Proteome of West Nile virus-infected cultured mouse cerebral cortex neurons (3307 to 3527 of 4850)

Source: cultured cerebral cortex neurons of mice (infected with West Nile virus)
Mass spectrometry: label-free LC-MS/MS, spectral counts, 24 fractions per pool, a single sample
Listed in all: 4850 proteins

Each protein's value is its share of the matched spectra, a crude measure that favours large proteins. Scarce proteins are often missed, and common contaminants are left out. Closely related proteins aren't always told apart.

| rank | gene | protein name | amount (ppm) |
| --- | --- | --- | --- |
| 3307 | Maz | Myc-associated zinc finger protein | 49 |
| 3308 | Msantd2 | Myb/SANT-like DNA-binding domain-containing protein 2 | 49 |
| 3309 | Zwint | Outer kinetochore KNL1 complex subunit ZWINT | 49 |
| 3310 | Rpf2 | Ribosome production factor 2 homolog | 49 |
| 3311 | Ss18l1 | Calcium-responsive transactivator | 49 |
| 3312 | Rint1 | RAD50-interacting protein 1 | 49 |
| 3313 | Rfc3 | Replication factor C subunit 3 | 49 |
| 3314 | Wwp2 | NEDD4-like E3 ubiquitin-protein ligase WWP2 | 49 |
| 3315 | Nol6 | Nucleolar protein 6 | 49 |
| 3316 | Mrps2 | Small ribosomal subunit protein uS2m | 49 |
| 3317 | Slit1 | Slit homolog 1 protein | 49 |
| 3318 | Usp30 | Ubiquitin carboxyl-terminal hydrolase 30 | 49 |
| 3319 | Mcrip1 | Mapk-regulated corepressor-interacting protein 1 | 49 |
| 3320 | Prps2 | Ribose-phosphate pyrophosphokinase 2 | 49 |
| 3321 | Ebna1bp2 | Probable rRNA-processing protein EBP2 | 49 |
| 3322 | Rsbn1 | Lysine-specific demethylase 9 | 49 |
| 3323 | Appl2 | DCC-interacting protein 13-beta | 49 |
| 3324 | N4bp1 | NEDD4-binding protein 1 | 49 |
| 3325 | Ints2 | Integrator complex subunit 2 | 49 |
| 3326 | Ttc27 | Tetratricopeptide repeat protein 27 | 49 |
| 3327 | Esf1 | ESF1 homolog | 49 |
| 3328 | Mrpl18 | Large ribosomal subunit protein uL18m | 49 |
| 3329 | Rims3 | Regulating synaptic membrane exocytosis protein 3 | 49 |
| 3330 | Smpd4 | Sphingomyelin phosphodiesterase 4 | 49 |
| 3331 | Akt2 | RAC-beta serine/threonine-protein kinase | 49 |
| 3332 | Amer2 | APC membrane recruitment protein 2 | 49 |
| 3333 | Ap3s1 | AP-3 complex subunit sigma-1 | 49 |
| 3334 | Czib | CXXC motif containing zinc binding protein | 49 |
| 3335 | Rbm34 | RNA-binding protein 34 | 49 |
| 3336 | L3mbtl3 | Lethal(3)malignant brain tumor-like protein 3 | 49 |
| 3337 | Rock1 | Rho-associated protein kinase 1 | 49 |
| 3338 | Akap10 | A-kinase anchor protein 10, mitochondrial | 49 |
| 3339 | Urb1 | Nucleolar pre-ribosomal-associated protein 1 | 49 |
| 3340 | B4galnt1 | Beta-1,4 N-acetylgalactosaminyltransferase 1 | 49 |
| 3341 | Txndc16 | Thioredoxin domain-containing protein 16 | 49 |
| 3342 | Nras | GTPase NRas | 49 |
| 3343 | Emc7 | Endoplasmic reticulum membrane protein complex subunit 7 | 49 |
| 3344 | Vps37b | Vacuolar protein sorting-associated protein 37B | 49 |
| 3345 | Cstf2t | Cleavage stimulation factor subunit 2 tau variant | 49 |
| 3346 | Plxnc1 | Plexin-C1 | 49 |
| 3347 | Ube2d3 | Ubiquitin-conjugating enzyme E2 D3 | 49 |
| 3348 | Acyp1 | Acylphosphatase-1 | 49 |
| 3349 | Rasl2-9/Ran | GTP-binding nuclear protein Ran, testis-specific isoform | 49 |
| 3350 | Tdp1 | Tyrosyl-DNA phosphodiesterase 1 | 49 |
| 3351 | Fadd | FAS-associated death domain protein | 49 |
| 3352 | Cops7a | COP9 signalosome complex subunit 7a | 49 |
| 3353 | Nf2 | Merlin | 49 |
| 3354 | Aff4 | AF4/FMR2 family member 4 | 49 |
| 3355 | Cdk16 | Cyclin-dependent kinase 16 | 49 |
| 3356 | Gle1 | mRNA export factor GLE1 | 49 |
| 3357 | Nop9 | Nucleolar protein 9 | 49 |
| 3358 | Utp15 | U3 small nucleolar RNA-associated protein 15 homolog | 49 |
| 3359 | Lmo3/Lmo1 | LIM domain only protein 3 | 49 |
| 3360 | Znf330 | Zinc finger protein 330 | 49 |
| 3361 | Tox4 | TOX high mobility group box family member 4 | 49 |
| 3362 | Nr2c2 | Nuclear receptor subfamily 2 group C member 2 | 49 |
| 3363 | Slc12a2 | Solute carrier family 12 member 2 | 49 |
| 3364 | Txnrd2 | Thioredoxin reductase 2, mitochondrial | 49 |
| 3365 | Ddx24 | ATP-dependent RNA helicase DDX24 | 49 |
| 3366 | Cep97 | Centrosomal protein of 97 kDa | 49 |
| 3367 | Gbe1 | 1,4-alpha-glucan-branching enzyme | 49 |
| 3368 | Uap1l1 | UDP-N-acetylhexosamine pyrophosphorylase-like protein 1 | 49 |
| 3369 | Mrpl21 | Large ribosomal subunit protein bL21m | 49 |
| 3370 | Heatr6 | HEAT repeat-containing protein 6 | 49 |
| 3371 | Tbl2 | Transducin beta-like protein 2 | 49 |
| 3372 | Gns | N-acetylglucosamine-6-sulfatase | 49 |
| 3373 | Grwd1 | Glutamate-rich WD repeat-containing protein 1 | 49 |
| 3374 | Sod1 | Superoxide dismutase [Cu-Zn] | 49 |
| 3375 | Tnrc6c | Trinucleotide repeat-containing gene 6C protein | 49 |
| 3376 | Drap1 | Dr1-associated corepressor | 49 |
| 3377 | Dtymk | Thymidylate kinase | 49 |
| 3378 | Wdr74 | WD repeat-containing protein 74 | 49 |
| 3379 | Cbfb | Core-binding factor subunit beta | 49 |
| 3380 | Pfkfb2 | 6-phosphofructo-2-kinase/fructose-2,6-bisphosphatase 2 | 49 |
| 3381 | Abcb8 | Mitochondrial potassium channel ATP-binding subunit | 49 |
| 3382 | Sipa1l1 | Signal-induced proliferation-associated 1-like protein 1 | 49 |
| 3383 | Sugp1 | SURP and G-patch domain-containing protein 1 | 49 |
| 3384 | Cryl1 | Lambda-crystallin homolog | 49 |
| 3385 | Acox3 | Peroxisomal acyl-coenzyme A oxidase 3 | 49 |
| 3386 | Ccdc91 | Coiled-coil domain-containing protein 91 | 49 |
| 3387 | Stx5 | Syntaxin-5 | 49 |
| 3388 | Plxnd1 | Plexin-D1 | 49 |
| 3389 | Kazn | Kazrin | 49 |
| 3390 | Msl1 | Male-specific lethal 1 homolog | 49 |
| 3391 | Kdm5c | Lysine-specific demethylase 5C | 49 |
| 3392 | Wwc1 | Protein KIBRA | 49 |
| 3393 | Armcx3 | Armadillo repeat-containing X-linked protein 3 | 49 |
| 3394 | Zbtb20 | Zinc finger and BTB domain-containing protein 20 | 49 |
| 3395 | Pxn | Paxillin | 49 |
| 3396 | Asf1a | Histone chaperone ASF1A | 49 |
| 3397 | Smpd1 | Sphingomyelin phosphodiesterase | 49 |
| 3398 | Creb1 | Cyclic AMP-responsive element-binding protein 1 | 49 |
| 3399 | Med15 | Mediator of RNA polymerase II transcription subunit 15 | 49 |
| 3400 | Rnf126 | E3 ubiquitin-protein ligase RNF126 | 49 |
| 3401 | Drosha | Ribonuclease 3 | 49 |
| 3402 | Ifit3 | Interferon-induced protein with tetratricopeptide repeats 3 | 49 |
| 3403 | Osbpl5 | Oxysterol-binding protein-related protein 5 | 49 |
| 3404 | Elmod1 | ELMO domain-containing protein 1 | 49 |
| 3405 | Yes1 | Tyrosine-protein kinase Yes | 49 |
| 3406 | Wbp4 | WW domain-binding protein 4 | 49 |
| 3407 | Dctn6 | Dynactin subunit 6 | 49 |
| 3408 | Ethe1 | Persulfide dioxygenase ETHE1, mitochondrial | 49 |
| 3409 | Dr1 | Protein Dr1 | 49 |
| 3410 | Rmdn1 | Regulator of microtubule dynamics protein 1 | 49 |
| 3411 | Eci1 | Enoyl-CoA delta isomerase 1, mitochondrial | 49 |
| 3412 | Nudt16 | U8 snoRNA-decapping enzyme | 49 |
| 3413 | Zyx | Zyxin | 49 |
| 3414 | Wdhd1 | WD repeat and HMG-box DNA-binding protein 1 | 49 |
| 3415 | Tmcc2 | Transmembrane and coiled-coil domains protein 2 | 49 |
| 3416 | Capn5 | Calpain-5 | 49 |
| 3417 | Rbm12b1/Rbm12b2 | RNA-binding protein 12B-A | 49 |
| 3418 | Foxk2 | Forkhead box protein K2 | 49 |
| 3419 | Cryz | Quinone oxidoreductase | 49 |
| 3420 | Ubxn4 | UBX domain-containing protein 4 | 49 |
| 3421 | Znf704 | Zinc finger protein 704 | 49 |
| 3422 | Rassf2/Rassf4 | Ras association domain-containing protein 2 | 49 |
| 3423 | Ntan1 | Protein N-terminal asparagine amidohydrolase | 49 |
| 3424 | Npc1 | NPC intracellular cholesterol transporter 1 | 49 |
| 3425 | Egln1 | Egl nine homolog 1 | 49 |
| 3426 | Rpia | Ribose-5-phosphate isomerase | 49 |
| 3427 | Znf771 | Zinc finger protein 771 | 45 |
| 3428 | Plcb3 | 1-phosphatidylinositol 4,5-bisphosphate phosphodiesterase beta-3 | 45 |
| 3429 | Lars2 | Probable leucine--tRNA ligase, mitochondrial | 45 |
| 3430 | Coa3 | Cytochrome c oxidase assembly factor 3 homolog, mitochondrial | 45 |
| 3431 | Epc1 | Enhancer of polycomb homolog 1 | 45 |
| 3432 | Ferry3 | FERRY endosomal RAB5 effector complex subunit 3 | 45 |
| 3433 | Wwc2 | Protein WWC2 | 45 |
| 3434 | Ddt | D-dopachrome decarboxylase | 45 |
| 3435 | Suz12 | Polycomb protein Suz12 | 45 |
| 3436 | Pbx3 | Pre-B-cell leukemia transcription factor 3 | 45 |
| 3437 | Znfx1 | NFX1-type zinc finger-containing protein 1 | 45 |
| 3438 | Rfc5 | Replication factor C subunit 5 | 45 |
| 3439 | Sirt5 | NAD-dependent protein deacylase sirtuin-5, mitochondrial | 45 |
| 3440 | Hars2 | Histidine--tRNA ligase, mitochondrial | 45 |
| 3441 | Bmpr2 | Bone morphogenetic protein receptor type-2 | 45 |
| 3442 | Tada3 | Transcriptional adapter 3 | 45 |
| 3443 | Elmo1/Elmo2 | Engulfment and cell motility protein 1 | 45 |
| 3444 | Gng3 | Guanine nucleotide-binding protein G(I)/G(S)/G(O) subunit gamma-3 | 45 |
| 3445 | Pdlim4 | PDZ and LIM domain protein 4 | 45 |
| 3446 | Sort1 | Sortilin | 45 |
| 3447 | Rundc3b | RUN domain-containing protein 3B | 45 |
| 3448 | Commd1 | COMM domain-containing protein 1 | 45 |
| 3449 | Polr2g | DNA-directed RNA polymerase II subunit RPB7 | 45 |
| 3450 | Amot | Angiomotin | 45 |
| 3451 | Rps6kc1 | Ribosomal protein S6 kinase delta-1 | 45 |
| 3452 | Itga6 | Integrin alpha-6 | 45 |
| 3453 | Cemip2 | Cell surface hyaluronidase | 45 |
| 3454 | Tnks | Poly [ADP-ribose] polymerase tankyrase-1 | 45 |
| 3455 | Gmppa | Mannose-1-phosphate guanylyltransferase regulatory subunit alpha | 45 |
| 3456 | Usp22 | Ubiquitin carboxyl-terminal hydrolase 22 | 45 |
| 3457 | Cdc37l1 | Hsp90 co-chaperone Cdc37-like 1 | 45 |
| 3458 | Mri1 | Methylthioribose-1-phosphate isomerase | 45 |
| 3459 | Atp8a2 | Phospholipid-transporting ATPase IB | 45 |
| 3460 | Mthfd2 | Bifunctional methylenetetrahydrofolate dehydrogenase/cyclohydrolase, mitochondrial | 45 |
| 3461 | Tsr1 | Pre-rRNA-processing protein TSR1 homolog | 45 |
| 3462 | Med13 | Mediator of RNA polymerase II transcription subunit 13 | 45 |
| 3463 | Gipc1 | PDZ domain-containing protein GIPC1 | 45 |
| 3464 | Sphk2 | Sphingosine kinase 2 | 45 |
| 3465 | Bloc1s1 | Biogenesis of lysosome-related organelles complex 1 subunit 1 | 45 |
| 3466 | Grn | Progranulin | 45 |
| 3467 | Kras/Nras | GTPase KRas | 45 |
| 3468 | Mkrn2 | E3 ubiquitin-protein ligase makorin-2 | 45 |
| 3469 | Ubtd2 | Ubiquitin domain-containing protein 2 | 45 |
| 3470 | Celf3 | CUGBP Elav-like family member 3 | 45 |
| 3471 | Trim35 | E3 ubiquitin-protein ligase TRIM35 | 45 |
| 3472 | Dock9 | Dedicator of cytokinesis protein 9 | 45 |
| 3473 | Galc | Galactocerebrosidase | 45 |
| 3474 | Ppm1f | Protein phosphatase 1F | 45 |
| 3475 | Adam9 | Disintegrin and metalloproteinase domain-containing protein 9 | 45 |
| 3476 | Ldb1 | LIM domain-binding protein 1 | 45 |
| 3477 | Ccny | Cyclin-Y | 45 |
| 3478 | Ocrl | Inositol polyphosphate 5-phosphatase OCRL | 45 |
| 3479 | Abhd17c | Alpha/beta hydrolase domain-containing protein 17C | 45 |
| 3480 | Lin7a | Protein lin-7 homolog A | 45 |
| 3481 | Vps39 | Vam6/Vps39-like protein | 45 |
| 3482 | Ubash3b | Ubiquitin-associated and SH3 domain-containing protein B | 45 |
| 3483 | Dmwd | Dystrophia myotonica WD repeat-containing protein | 45 |
| 3484 | Hmga2 | High mobility group protein HMGI-C | 45 |
| 3485 | Tprkb | EKC/KEOPS complex subunit Tprkb | 45 |
| 3486 | Optn | Optineurin | 45 |
| 3487 | Lrrc20 | Leucine-rich repeat-containing protein 20 | 45 |
| 3488 | Adarb1 | Double-stranded RNA-specific editase 1 | 45 |
| 3489 | Arb2a | Cotranscriptional regulator ARB2A | 45 |
| 3490 | Wdr35 | WD repeat-containing protein 35 | 45 |
| 3491 | Yars2 | Tyrosine--tRNA ligase, mitochondrial | 45 |
| 3492 | Mef2a/Mef2c/Mef2d | Myocyte-specific enhancer factor 2A | 45 |
| 3493 | Iqcb1 | IQ calmodulin-binding motif-containing protein 1 | 45 |
| 3494 | Mpp3 | MAGUK p55 subfamily member 3 | 45 |
| 3495 | Dip2a | Disco-interacting protein 2 homolog A | 45 |
| 3496 | Alg1 | Chitobiosyldiphosphodolichol beta-mannosyltransferase | 45 |
| 3497 | Yy1 | Transcriptional repressor protein YY1 | 45 |
| 3498 | Gpatch8 | G patch domain-containing protein 8 | 45 |
| 3499 | Rsrc2 | Arginine/serine-rich coiled-coil protein 2 | 45 |
| 3500 | Toe1 | Target of EGR1 protein 1 | 45 |
| 3501 | Eif2d | Eukaryotic translation initiation factor 2D | 45 |
| 3502 | Gclm | Glutamate--cysteine ligase regulatory subunit | 45 |
| 3503 | Pls3 | Plastin-3 | 45 |
| 3504 | Ccnt1 | Cyclin-T1 | 45 |
| 3505 | Ero1a | ERO1-like protein alpha | 45 |
| 3506 | Scoc | Short coiled-coil protein | 45 |
| 3507 | Fhl1 | Four and a half LIM domains protein 1 | 45 |
| 3508 | Csnk1a1 | Casein kinase I isoform alpha | 45 |
| 3509 | Xpo4 | Exportin-4 | 45 |
| 3510 | Asph | Aspartyl/asparaginyl beta-hydroxylase | 45 |
| 3511 | Fer | Tyrosine-protein kinase Fer | 45 |
| 3512 | Polr1a | DNA-directed RNA polymerase I subunit RPA1 | 45 |
| 3513 | Ttc9b | Tetratricopeptide repeat protein 9B | 45 |
| 3514 | Pwp2 | Periodic tryptophan protein 2 homolog | 45 |
| 3515 | Mib1 | E3 ubiquitin-protein ligase MIB1 | 45 |
| 3516 | Abhd6 | Monoacylglycerol lipase ABHD6 | 45 |
| 3517 | Stmn4 | Stathmin-4 | 45 |
| 3518 | Vcam1 | Vascular cell adhesion protein 1 | 45 |
| 3519 | Wdr41 | WD repeat-containing protein 41 | 45 |
| 3520 | Comt | Catechol O-methyltransferase | 45 |
| 3521 | Iigp1 | Interferon-inducible GTPase 1 | 45 |
| 3522 | Gpatch1 | G patch domain-containing protein 1 | 45 |
| 3523 | Reep1 | Receptor expression-enhancing protein 1 | 45 |
| 3524 | Mrpl44 | Large ribosomal subunit protein mL44 | 45 |
| 3525 | Smyd5 | Protein-lysine N-trimethyltransferase SMYD5 | 45 |
| 3526 | Gspt2 | Eukaryotic peptide chain release factor GTP-binding subunit ERF3B | 45 |
| 3527 | Exoc6 | Exocyst complex component 6 | 45 |